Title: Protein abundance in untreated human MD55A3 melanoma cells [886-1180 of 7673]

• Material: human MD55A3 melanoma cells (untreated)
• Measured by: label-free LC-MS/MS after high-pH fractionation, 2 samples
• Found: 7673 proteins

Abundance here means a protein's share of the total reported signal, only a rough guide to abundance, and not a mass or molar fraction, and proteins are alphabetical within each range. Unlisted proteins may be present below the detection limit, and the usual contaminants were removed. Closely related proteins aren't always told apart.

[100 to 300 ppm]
ACSL3 (Fatty acid CoA ligase Acsl3); ACTL6A (Actin-like protein 6A); ADNP (Activity-dependent neuroprotector homeobox protein); ADSL (Adenylosuccinate lyase); AIP (AH receptor-interacting protein); AKAP8 (A-kinase anchor protein 8); ALDOC (Fructose-bisphosphate aldolase C); ANLN (Anillin); ANP32A (Acidic leucine-rich nuclear phosphoprotein 32 family member A); AP2A1 (AP-2 complex subunit alpha-1); APEH (Acylamino-acid-releasing enzyme); API5 (Apoptosis inhibitor 5); APIP (Methylthioribulose-1-phosphate dehydratase); ARFGAP2 (ADP-ribosylation factor GTPase-activating protein 2); ARHGAP4 (Rho GTPase-activating protein 4); ARHGEF11 (Rho guanine nucleotide exchange factor 11); ARID1A (AT-rich interactive domain-containing protein 1A); ARPC3 (Actin-related protein 2/3 complex subunit 3); ASPH (Aspartyl/asparaginyl beta-hydroxylase); ATP5F1D (ATP synthase F(1) complex subunit delta, mitochondrial); ATP5IF1 (ATPase inhibitor, mitochondrial); ATP5PB (ATP synthase peripheral stalk subunit b, mitochondrial); BAX (Apoptosis regulator BAX); BCAP31 (B-cell receptor-associated protein 31); BOP1 (Ribosome biogenesis protein BOP1); BRD4 (Bromodomain-containing protein 4).
BRIX1 (Ribosome biogenesis protein BRX1 homolog); BTF3 (Transcription factor BTF3); BZW2 (eIF5-mimic protein 1); CARHSP1 (Calcium-regulated heat-stable protein 1); CARS1 (Cysteine--tRNA ligase, cytoplasmic); CCAR2 (Cell cycle and apoptosis regulator protein 2); CCDC174 (Coiled-coil domain-containing protein 174); CDC42 (Cell division control protein 42 homolog); CDC73 (Parafibromin); CENPF (Centromere protein F); CIAO2B (Cytosolic iron-sulfur assembly component 2B); CIAPIN1 (Anamorsin); CLTA (Clathrin light chain A); COL6A1 (Collagen alpha-1(VI) chain); COPB1 (Coatomer subunit beta); COPE (Coatomer subunit epsilon); COPG1 (Coatomer subunit gamma-1); COX4I1 (Cytochrome c oxidase subunit 4 isoform 1, mitochondrial); COX6C (Cytochrome c oxidase subunit 6C); CPNE1 (Copine-1); CSE1L (Exportin-2); CSNK2B (Casein kinase II subunit beta); CSPG4 (Chondroitin sulfate proteoglycan 4); CSTF2T (Cleavage stimulation factor subunit 2 tau variant); CUX1 (Homeobox protein cut-like 1); CYCS (Cytochrome c).
DAP (Death-associated protein 1); DARS1 (Aspartate--tRNA ligase, cytoplasmic); DCPS (m7GpppX diphosphatase); DCTPP1 (dCTP pyrophosphatase 1); DDX23 (Probable ATP-dependent RNA helicase DDX23); DDX27 (Probable ATP-dependent RNA helicase DDX27); DDX42 (ATP-dependent RNA helicase DDX42); DDX47 (Probable ATP-dependent RNA helicase DDX47); DEK (Protein DEK); DKC1 (H/ACA ribonucleoprotein complex subunit DKC1); DMD (Dystrophin); DNAJA2 (DnaJ homolog subfamily A member 2); DNAJC7 (DnaJ homolog subfamily C member 7); DPP3 (Dipeptidyl peptidase 3); DPYSL5 (Dihydropyrimidinase-related protein 5); DYNC1I2 (Cytoplasmic dynein 1 intermediate chain 2); EBNA1BP2 (Probable rRNA-processing protein EBP2); EDC4 (Enhancer of mRNA-decapping protein 4); EHD4 (EH domain-containing protein 4); EIF1 (Eukaryotic translation initiation factor 1); EIF1AX/EIF1AY (Eukaryotic translation initiation factor 1A, X-chromosomal); EIF2A (Eukaryotic translation initiation factor 2A); EIF2AK2 (Interferon-induced, double-stranded RNA-activated protein kinase); EIF5 (Eukaryotic translation initiation factor 5); ELOB (Elongin-B); ELOC (Elongin-C).
ENSA (Alpha-endosulfine); ERP29 (Endoplasmic reticulum resident protein 29); EXOSC10 (Exosome complex component 10); FDXR (NADPH:adrenodoxin oxidoreductase, mitochondrial); FHOD1 (FH1/FH2 domain-containing protein 1); FKBP3 (Peptidyl-prolyl cis-trans isomerase FKBP3); FKBP8 (Peptidyl-prolyl cis-trans isomerase FKBP8); FKBP9 (Peptidyl-prolyl cis-trans isomerase FKBP9); FLYWCH2 (FLYWCH family member 2); FRMD4A (FERM domain-containing protein 4A); FRMD4B (FERM domain-containing protein 4B); FTH1 (Ferritin heavy chain); FTL (Ferritin light chain); FUS (RNA-binding protein FUS); GALNT2 (Polypeptide N-acetylgalactosaminyltransferase 2); GFM1 (Elongation factor G, mitochondrial); GIGYF2 (GRB10-interacting GYF protein 2); GLOD4 (Glyoxalase domain-containing protein 4); GNAI2 (Guanine nucleotide-binding protein G(i) subunit alpha-2); GOT1 (Aspartate aminotransferase, cytoplasmic); GRB2 (Growth factor receptor-bound protein 2); GSTO1 (Glutathione S-transferase omega-1); GTPBP4 (GTP-binding protein 4); HADH (Hydroxyacyl-coenzyme A dehydrogenase, mitochondrial); HARS1 (Histidine--tRNA ligase, cytoplasmic); HGS (Hepatocyte growth factor-regulated tyrosine kinase substrate).
HK2 (Hexokinase-2); HMGB3 (High mobility group protein B3); HMOX2 (Heme oxygenase 2); IARS1 (Isoleucine--tRNA ligase, cytoplasmic); IDH3A (Isocitrate dehydrogenase [NAD] subunit alpha, mitochondrial); IDH3B (Isocitrate dehydrogenase [NAD] subunit beta, mitochondrial); IK (Protein Red); ILF2 (Interleukin enhancer-binding factor 2); ILKAP (Integrin-linked kinase-associated serine/threonine phosphatase 2C); IPO7 (Importin-7); IRGQ (Immunity-related GTPase family Q protein); ITGA3 (Integrin alpha-3); ITGAV (Integrin alpha-V); JPT1 (Jupiter microtubule associated homolog 1); KIF2A (Kinesin-like protein KIF2A); KPNA2 (Importin subunit alpha-1); KRR1 (KRR1 small subunit processome component homolog); LARP1 (La-related protein 1); LARS1 (Leucine--tRNA ligase, cytoplasmic); LIMA1 (LIM domain and actin-binding protein 1); LMCD1 (LIM and cysteine-rich domains protein 1); LPP (Lipoma-preferred partner); LRPAP1 (Alpha-2-macroglobulin receptor-associated protein); LSM12 (Protein LSM12); LTA4H (Leukotriene A-4 hydrolase); LUC7L3 (Luc7-like protein 3).
MAP7D1 (MAP7 domain-containing protein 1); MAPK3 (Mitogen-activated protein kinase 3); MARCKSL1 (MARCKS-related protein); MARS1 (Methionine--tRNA ligase, cytoplasmic); MDC1 (Mediator of DNA damage checkpoint protein 1); MSH6 (DNA mismatch repair protein Msh6); MTHFD1L (MTHFD1L protein); MTHFD2 (Bifunctional methylenetetrahydrofolate dehydrogenase/cyclohydrolase, mitochondrial); MYDGF (Myeloid-derived growth factor); MYL12A/MYL12B (Myosin regulatory light chain 12A); MYO1C (Unconventional myosin-Ic); NAPG (Gamma-soluble NSF attachment protein); NCOR2 (Nuclear receptor corepressor 2); NDUFS6 (NADH dehydrogenase [ubiquinone] iron-sulfur protein 6, mitochondrial); NHERF2 (Na(+)/H(+) exchange regulatory cofactor NHE-RF2); NIT2 (Omega-amidase NIT2); NOP14 (Nucleolar protein 14); NSFL1C (NSFL1 cofactor p47); NTPCR (Cancer-related nucleoside-triphosphatase); NUCKS1 (Nuclear ubiquitous casein and cyclin-dependent kinase substrate 1); NUP214 (Nuclear pore complex protein Nup214); NUP93 (Nuclear pore complex protein Nup93); OAT (Ornithine aminotransferase, mitochondrial); OGDH (2-oxoglutarate dehydrogenase complex component E1); OLA1 (Obg-like ATPase 1); OXCT1 (Succinyl-CoA:3-ketoacid coenzyme A transferase 1, mitochondrial).
P3H3 (Prolyl 3-hydroxylase 3); P4HA1 (Prolyl 4-hydroxylase subunit alpha-1); P4HA2 (Prolyl 4-hydroxylase subunit alpha-2); PAPSS1 (Bifunctional 3'-phosphoadenosine 5'-phosphosulfate synthase 1); PDCD11 (Protein RRP5 homolog); PDHA1 (Pyruvate dehydrogenase E1 component subunit alpha, somatic form, mitochondrial); PDHX (Pyruvate dehydrogenase protein X component, mitochondrial); PELO (Protein pelota homolog); PEPD (Xaa-Pro dipeptidase); PGM3 (Phosphoacetylglucosamine mutase); PGRMC1 (Membrane-associated progesterone receptor component 1); PHF6 (PHD finger protein 6); PIN1 (Peptidyl-prolyl cis-trans isomerase NIMA-interacting 1); PLOD1 (Procollagen-lysine,2-oxoglutarate 5-dioxygenase 1); PLS3 (Plastin-3); PMVK (Phosphomevalonate kinase); POLR1A (DNA-directed RNA polymerase I subunit RPA1); POLR1C (DNA-directed RNA polymerases I and III subunit RPAC1); POLR2E (DNA-directed RNA polymerases I, II, and III subunit RPABC1); PPAT (Amidophosphoribosyltransferase); PPFIBP1 (Liprin-beta-1); PPP1CA (Serine/threonine-protein phosphatase PP1-alpha catalytic subunit); PPP1R12A (Protein phosphatase 1 regulatory subunit 12A); PPP1R1C (Protein phosphatase 1 regulatory subunit 1C); PRDX4 (Peroxiredoxin-4); PRDX5 (Peroxiredoxin-5, mitochondrial).
PRPF31 (U4/U6 small nuclear ribonucleoprotein Prp31); PRPF4 (U4/U6 small nuclear ribonucleoprotein Prp4); PRPF40A (Pre-mRNA-processing factor 40 homolog A); PRRC2A (Protein PRRC2A); PSIP1 (PC4 and SFRS1-interacting protein); PSMA4 (Proteasome subunit alpha type-4); PSMB5 (Proteasome subunit beta type-5); PSMD2 (26S proteasome non-ATPase regulatory subunit 2); PSMD6 (26S proteasome non-ATPase regulatory subunit 6); PSMD7 (26S proteasome non-ATPase regulatory subunit 7); PSMD9 (26S proteasome non-ATPase regulatory subunit 9); PSPH (Phosphoserine phosphatase); PTMS (Parathymosin); PTPN11 (Tyrosine-protein phosphatase non-receptor type 11); PUM1 (Pumilio homolog 1); PURA (Transcriptional activator protein Pur-alpha); PUS7 (Pseudouridylate synthase 7 homolog); QARS1 (Glutamine--tRNA ligase); RAB1A (Ras-related protein Rab-1A); RAB3GAP1 (Rab3 GTPase-activating protein catalytic subunit); RAB7A (Ras-related protein Rab-7a); RAD23A (UV excision repair protein RAD23 homolog A); RANBP3 (Ran-binding protein 3); RAP1B/RAP1BL (Ras-related protein Rap-1b); RAVER1 (Ribonucleoprotein PTB-binding 1); RBM25 (RNA-binding protein 25).
RBM27 (RNA-binding protein 27); RBM39 (RNA-binding protein 39); RCN1 (Reticulocalbin-1); REXO2 (Oligoribonuclease, mitochondrial); RNF20 (E3 ubiquitin-protein ligase BRE1A); RNPEP (Aminopeptidase B); RNPS1 (RNA-binding protein with serine-rich domain 1); ROCK1 (Rho-associated protein kinase 1); RPS10-NUDT3 (RPS10-NUDT3 readthrough); RRP1B (Ribosomal RNA processing protein 1 homolog B); RRP9 (U3 small nucleolar RNA-interacting protein 2); RRS1 (Ribosome biogenesis regulatory protein homolog); RTRAF (RNA transcription, translation and transport factor protein); S100A16 (Protein S100-A16); SAFB2 (Scaffold attachment factor B2); SART1 (U4/U6.U5 tri-snRNP-associated protein 1); SBDS (Ribosome maturation protein SBDS); SEC23A (Protein transport protein Sec23A); SF3A2 (Splicing factor 3A subunit 2); SFXN1 (Sideroflexin-1); SH3KBP1 (SH3 domain-containing kinase-binding protein 1); SKP1 (S-phase kinase-associated protein 1); SLIRP (SRA stem-loop-interacting RNA-binding protein, mitochondrial); SLK (STE20-like serine/threonine-protein kinase); SLTM (SAFB-like transcription modulator); SMARCC2 (SWI/SNF complex subunit SMARCC2).
SMARCE1 (SWI/SNF-related matrix-associated actin-dependent regulator of chromatin subfamily E member 1); SMC2 (Structural maintenance of chromosomes protein 2); SMS (Spermine synthase); SNRPC (U1 small nuclear ribonucleoprotein C); SNTB1 (Beta-1-syntrophin); SNW1 (SNW domain-containing protein 1); SNX5 (Sorting nexin-5); SNX6 (Sorting nexin-6); SORD (Sorbitol dehydrogenase); SOX10 (Transcription factor SOX-10); SOX5 (Transcription factor SOX-5); SQSTM1 (Sequestosome-1); SRM (Spermidine synthase); SRSF11 (Serine/arginine-rich splicing factor 11); SRSF5 (Serine/arginine-rich splicing factor 5); STAU1 (Double-stranded RNA-binding protein Staufen homolog 1); STOM (Stomatin); STOML2 (Stomatin-like protein 2, mitochondrial); STXBP1 (Syntaxin-binding protein 1); SUCLG2 (Succinate--CoA ligase [GDP-forming] subunit beta, mitochondrial); SUMO1 (Small ubiquitin-related modifier 1); SUPT6H (Transcription elongation factor SPT6); TANC1 (Protein TANC1); TAOK3 (Serine/threonine-protein kinase TAO3); TECR (Very-long-chain enoyl-CoA reductase); THUMPD1 (THUMP domain-containing protein 1).
TIAL1 (Nucleolysin TIAR); TIMM44 (Mitochondrial import inner membrane translocase subunit TIM44); TIMM50 (Mitochondrial import inner membrane translocase subunit TIM50); TMEM263 (Transmembrane protein 263); TOMM34 (Mitochondrial import receptor subunit TOM34); TPX2 (Targeting protein for Xklp2); TRA2A (Transformer-2 protein homolog alpha); TRIP6 (Thyroid receptor-interacting protein 6); TRMT1 (tRNA (guanine(26)-N(2))-dimethyltransferase); TSNAX (Translin-associated protein X); TUBA1C (Tubulin alpha-1C chain); TUBB2A (Tubulin beta-2A chain); TXNDC12 (Thioredoxin domain-containing protein 12); TXNL1 (Thioredoxin-like protein 1); U2AF1 (Splicing factor U2AF 35 kDa subunit); U2AF2 (Splicing factor U2AF 65 kDa subunit); UACA (Uveal autoantigen with coiled-coil domains and ankyrin repeats); UBE2I (SUMO-conjugating enzyme UBC9); UBL5 (Ubiquitin-like protein 5); UBR4 (E3 ubiquitin-protein ligase UBR4); UGGT1 (UDP-glucose:glycoprotein glucosyltransferase 1); UHRF1 (E3 ubiquitin-protein ligase UHRF1); UQCRH (Cytochrome b-c1 complex subunit 6, mitochondrial); USO1 (General vesicular transport factor p115); USP10 (Ubiquitin carboxyl-terminal hydrolase 10); UTP14A (U3 small nucleolar RNA-associated protein 14 homolog A).
VPS4A (Vacuolar protein sorting-associated protein 4A); WBP11 (WW domain-binding protein 11); WWTR1 (WW domain-containing transcription regulator protein 1); XRN2 (5'-3' exoribonuclease 2); ZC3H11A (Zinc finger CCCH domain-containing protein 11A); ZC3H4 (Zinc finger CCCH domain-containing protein 4); ZFR (Zinc finger RNA-binding protein); ZNF638 (Zinc finger protein 638); ZRANB2 (Zinc finger Ran-binding domain-containing protein 2).